# Sus scrofa Actin, cytoplasmic 1 (A0A8D1B3M0)

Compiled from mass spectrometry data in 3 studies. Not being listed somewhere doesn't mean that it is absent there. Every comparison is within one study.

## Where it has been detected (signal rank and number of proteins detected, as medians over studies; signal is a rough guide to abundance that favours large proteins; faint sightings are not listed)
* pituitary gland | rank 9 of 6400 (1 study)
* oocytes | rank 10 of 1700 (1 study)

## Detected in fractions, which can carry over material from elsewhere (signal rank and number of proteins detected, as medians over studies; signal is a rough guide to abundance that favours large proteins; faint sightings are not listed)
* seminal plasma, extracellular vesicles | rank 230 of 1700 (1 study)